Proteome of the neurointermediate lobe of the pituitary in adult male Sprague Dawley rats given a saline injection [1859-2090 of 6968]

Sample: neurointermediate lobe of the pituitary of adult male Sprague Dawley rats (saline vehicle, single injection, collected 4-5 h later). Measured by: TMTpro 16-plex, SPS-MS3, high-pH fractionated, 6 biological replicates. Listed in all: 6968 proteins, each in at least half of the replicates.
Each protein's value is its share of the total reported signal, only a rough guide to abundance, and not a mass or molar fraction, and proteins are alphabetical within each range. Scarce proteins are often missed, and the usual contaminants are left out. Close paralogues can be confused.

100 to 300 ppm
Acat2 (Acetyl-CoA acetyltransferase, cytosolic); Acox1 (Peroxisomal acyl-coenzyme A oxidase 1); Adnp (Activity-dependent neuroprotector homeobox protein); Ago1 (Argonaute RISC component 1); Agpat1 (1-acylglycerol-3-phosphate O-acyltransferase 1); Ak2 (Adenylate kinase 2, mitochondrial); Alpl (Alkaline phosphatase, tissue-nonspecific isozyme); Ambp (Protein AMBP); Ankmy2 (Ankyrin repeat and MYND domain-containing 2); Aprt (Adenine phosphoribosyltransferase); Arfgef2 (Brefeldin A-inhibited guanine nucleotide-exchange protein 2); Arhgap44 (Rho GTPase-activating protein 44); Arhgef17 (Rho guanine nucleotide exchange factor 17); Arpc5 (Actin-related protein 2/3 complex subunit 5); Ash2l (ASH2-like histone lysine methyltransferase complex subunit); Atg3 (Ubiquitin-like-conjugating enzyme ATG3); Atox1 (Copper transport protein ATOX1); Atp5if1 (ATPase inhibitor, mitochondrial); Bag1 (BAG family molecular chaperone regulator 1); Banf1 (Barrier-to-autointegration factor); Baz1b (Bromodomain adjacent to zinc finger domain protein 1B); Bcat2 (Branched-chain-amino-acid aminotransferase, mitochondrial); Bgn (Biglycan); C2 (Complement C2); C2cd5 (C2 calcium-dependent domain-containing 5); C8a (Complement C8 alpha chain); Camsap3 (Calmodulin-regulated spectrin-associated protein family, member 3); Caprin1 (Caprin-1).
Cbx1 (Chromobox 1); Ccdc6 (Coiled-coil domain-containing 6); Cd81 (CD81 antigen); Cdk5 (Cyclin-dependent kinase 5); Cdv3 (Protein CDV3 homolog); Cfi (Complement factor I); Chdh (Choline dehydrogenase, mitochondrial); Chn1 (N-chimaerin); Ciapin1 (Anamorsin); Clstn1 (Calsyntenin-1); Cmbl (Carboxymethylenebutenolidase homolog); Cmpk2 (Cytidine/uridine monophosphate kinase 2); Cnpy3 (Canopy FGF-signaling regulator 3); Cntn2 (Contactin-2); Col1a1 (Collagen alpha-1(I) chain); Cops7a (COP9 signalosome subunit 7A); Cpne3 (Copine 3); Cpsf6 (Cleavage and polyadenylation specificity factor subunit 6); Cr1l (Complement component receptor 1-like protein); Csnk2b (Casein kinase II subunit beta); Cstb (Cystatin-B); Ctnnbl1 (Beta-catenin-like protein 1); Ctsl (Procathepsin L); Cux1 (Protein CASP); Cyc1 (Cytochrome c-1); Cyfip1 (Cytoplasmic FMR1-interacting protein); Cygb (Cytoglobin); Dclk2 (Serine/threonine-protein kinase DCLK2).
Dhrs7 (Dehydrogenase/reductase 7); Dlgap4 (Disks large-associated protein 4); Dnajb1 (DnaJ (Hsp40) homolog, subfamily B, member 1 (Predicted), isoform CRA_a); Dnajb11 (DnaJ homolog subfamily B member 11); Dnajc8 (DnaJ homolog subfamily C member 8); Echdc1 (Ethylmalonyl-CoA decarboxylase); Efl1 (Elongation factor-like GTPase 1); Efr3a (EFR3 homolog A); Ehbp1 (EH domain-binding protein 1); Ehd3 (EH domain-containing protein 3); Eif4h (Eukaryotic translation initiation factor 4H); Elavl1 (ELAV-like protein 1); Enah (ENAH, actin regulator); Fabp3 (Fatty acid-binding protein, heart); Fkbp9 (Peptidyl-prolyl cis-trans isomerase FKBP9); Fsd1 (Fibronectin type 3 and SPRY domain-containing protein); Fyco1 (FYVE and coiled-coil domain autophagy adaptor 1); G3bp2 (G3BP stress granule assembly factor 2); Galk2 (N-acetylgalactosamine kinase); Gcsh (Glycine cleavage system H protein, mitochondrial); Gga3 (ADP-ribosylation factor-binding protein GGA3); Ggt7 (Glutathione hydrolase 7); Glyr1 (Cytokine-like nuclear factor N-PAC); Gna13 (Guanine nucleotide-binding protein subunit alpha-13); Golga2 (Golgin subfamily A member 2); Golim4 (Golgi integral membrane protein 4); Golm2 (Golgi membrane protein 2); Gpd1l (Glycerol-3-phosphate dehydrogenase).
Gsr (Glutathione reductase); Gucy1a1 (Guanylate cyclase soluble subunit alpha-1); Hdac6 (Histone deacetylase 6); Hint2 (Histidine triad nucleotide-binding protein 2); Hint3 (Adenosine 5'-monophosphoramidase HINT3); Hmgcs2 (Hydroxymethylglutaryl-CoA synthase, mitochondrial); Hs1bp3 (HCLS1-binding protein 3); Ift122 (Intraflagellar transport 122); Ighe (Immunoglobulin heavy constant epsilon); Ilvbl (2-hydroxyacyl-CoA lyase 2); Ist1 (IST1 homolog); Itm2b (Integral membrane protein 2B); Kif3a (Kinesin family member 3a); Kng2 (Kininogen 2); Lactb2 (Endoribonuclease LACTB2); Lama5 (Laminin subunit alpha 5); Lgmn (Legumain); LOC100911485 (Mitofusin-2); LOC100912604 (Spermidine synthase); LOC103694869 (Isochorismatase domain-containing protein 1); LOC120094667 (Lectin, mannose-binding 2-like); Lrrc57 (Leucine-rich repeat-containing protein 57); Lrrfip1 (Leucine-rich repeat flightless-interacting protein 1); Lrsam1 (Leucine-rich repeat and sterile alpha motif-containing 1); Maged2 (MAGE family member D2); Map1s (Microtubule-associated protein 1S); Map2k4 (Mitogen-activated protein kinase kinase 4); Mapk14 (Mitogen-activated protein kinase 14).
Mbnl1 (Muscleblind-like-splicing regulator 1); Metap1 (Methionine aminopeptidase); Mettl7a (Methyltransferase like 7A, isoform CRA_b); Mical3 (Microtubule-associated monooxygenase, calponin and LIM domain-containing 3); Mon2 (Protein MON2 homolog); Mpp2 (MAGUK p55 subfamily member 2); Mrps27 (Mitochondrial ribosomal protein S27); Mt-co2 (Cytochrome c oxidase subunit 2); Mx2 (Interferon-induced GTP-binding protein Mx2); Myg1 (MYG1 exonuclease); Myo1e (Unconventional myosin-Ie); Nasp (Nuclear autoantigenic sperm protein); Ncdn (Neurochondrin); Ndufa5 (NADH dehydrogenase [ubiquinone] 1 alpha subcomplex subunit 5); Ndufa8 (NADH dehydrogenase [ubiquinone] 1 alpha subcomplex subunit 8); Ndufs7 (NADH:ubiquinone oxidoreductase core subunit S7); Ndufs8 (NADH:ubiquinone oxidoreductase core subunit S8); Nebl; Nit1 (Deaminated glutathione amidase); Nop58 (Nucleolar protein 58); Nova2 (NOVA alternative-splicing regulator 2); Npepl1 (Aminopeptidase-like 1); Nptn (Neuroplastin); Nt5c2 (Cytosolic purine 5'-nucleotidase); Nt5c3a (5'-nucleotidase, cytosolic III (Predicted), isoform CRA_b); Nudt5 (ADP-sugar pyrophosphatase); Nup160 (Nucleoporin 160); Nwd2 (NACHT and WD repeat domain-containing 2).
Orm1 (Alpha-1-acid glycoprotein); Os9 (Protein OS-9); Pabpc4 (Polyadenylate-binding protein); Pbdc1 (Polysaccharide biosynthesis domain containing 1); Pcna (Proliferating cell nuclear antigen); Pcp4 (Calmodulin regulator protein PCP4); Pde1b (Dual specificity calcium/calmodulin-dependent 3',5'-cyclic nucleotide phosphodiesterase 1B); Pdk3 (Protein-serine/threonine kinase); Pfdn5 (Prefoldin subunit 5); Pik3r4 (Phosphoinositide 3-kinase regulatory subunit 4); Pir (Pirin); Pitpnb (Phosphatidylinositol transfer protein beta isoform); Pitpnc1 (Phosphatidylinositol transfer protein, cytoplasmic 1); Pkp2 (Plakophilin-2); Plekhm2 (Pleckstrin homology and RUN domain-containing M2); Plin3 (Perilipin 3); Pmpca (Mitochondrial-processing peptidase subunit alpha); Pnn (Pinin); Polr2b (DNA-directed RNA polymerase subunit beta); Ppfia2 (PTPRF-interacting protein alpha 2); Ppm1b (Protein phosphatase 1B); Ppm1f (Protein phosphatase 1F); Ppm1h (Protein phosphatase 1H); Ppp2cb (Serine/threonine-protein phosphatase 2A catalytic subunit beta isoform); Ppp4r3a (Protein phosphatase 4, regulatory subunit 3A); Ppt1 (Palmitoyl-protein thioesterase 1); Prpf6 (Pre-mRNA-processing factor 6); Prpsap1 (Phosphoribosyl pyrophosphate synthase-associated protein 1).
Prtfdc1 (Phosphoribosyl transferase domain-containing 1); Psmd9 (26S proteasome non-ATPase regulatory subunit 9); Ptges3 (Prostaglandin E synthase 3); Ptgfrn (Prostaglandin F2 receptor negative regulator); Rad50 (DNA repair protein RAD50); Rae1 (mRNA export factor); Rap1a (Ras-related protein Rap-1A); Reep5 (Receptor expression-enhancing protein 5); Rmdn1 (Regulator of microtubule dynamics protein 1); Rnf14 (RBR-type E3 ubiquitin transferase); Rock1 (Rho-associated protein kinase); Rpl10 (Large ribosomal subunit protein uL16); Rpl15 (Large ribosomal subunit protein eL15); Rps23 (Small ribosomal subunit protein uS12); Rps6ka2 (Ribosomal protein S6 kinase A2); Rras (Ras-related protein R-Ras); Sardh (Sarcosine dehydrogenase, mitochondrial); Sart3 (Spliceosome-associated factor 3, U4/U6 recycling protein); Scfd2 (Sec1 family domain-containing 2); Scyl2 (SCY1-like pseudokinase 2); Sept6 (Septin); Set (Protein SET); Sf1 (Splicing factor 1); Sfxn1 (Sidoreflexin); Sgpl1 (Sphingosine-1-phosphate lyase 1); Sh3glb1 (Endophilin-B1); Slc17a6 (Vesicular glutamate transporter 2); Slc8a1 (Sodium/calcium exchanger 1).
Smchd1 (Structural maintenance of chromosomes flexible hinge domain-containing 1); Snap29 (Synaptosomal-associated protein 29); Snca (Alpha-synuclein); Snrpa1 (Small nuclear ribonucleoprotein polypeptide A'); Sort1 (Sortilin); Src (Proto-oncogene tyrosine-protein kinase Src); Srgap3 (SLIT-ROBO Rho GTPase-activating protein 3); Srp68 (Signal recognition particle subunit SRP68); Strn3 (Striatin-3); Stub1 (E3 ubiquitin-protein ligase CHIP); Sytl2 (Synaptotagmin-like 2); Tbc1d10b (TBC1 domain family, member 10b); Tcea1 (Transcription elongation factor A protein 1); Tcn2 (Transcobalamin 2, isoform CRA_a); Tcp11l1 (Similar to RIKEN cDNA C130096D04 gene (Predicted)); Thnsl1 (Threonine synthase-like 1); Tm9sf4 (Transmembrane 9 superfamily member 4); Tmem30a (Cell cycle control protein 50A); Tmem43 (Transmembrane protein 43); Tmx2 (Thioredoxin-related transmembrane protein 2); Tra2b (Transformer-2 protein homolog beta); Trim3 (Tripartite motif-containing protein 3); Ttc38 (Tetratricopeptide repeat protein 38); Uba3 (NEDD8-activating enzyme E1 catalytic subunit); Ube3c (HECT-type E3 ubiquitin transferase); Ubxn6 (UBX domain protein 6); Ufd1 (Ubiquitin recognition factor in ER-associated degradation protein 1); Usp8 (Ubiquitin specific protease 8 (Predicted)).
Vps18 (Vacuolar protein sorting-associated protein 18 homolog); Vps26a (Vacuolar protein sorting-associated protein 26A); Vta1 (Similar to RIKEN cDNA 1110059P08); Washc5 (WASH complex subunit 5); Wdfy1 (WD repeat and FYVE domain-containing 1); Wdr91 (WD repeat-containing protein 91); Xrcc5 (X-ray repair cross-complementing protein 5); Zw10 (Centromere/kinetochore protein zw10 homolog).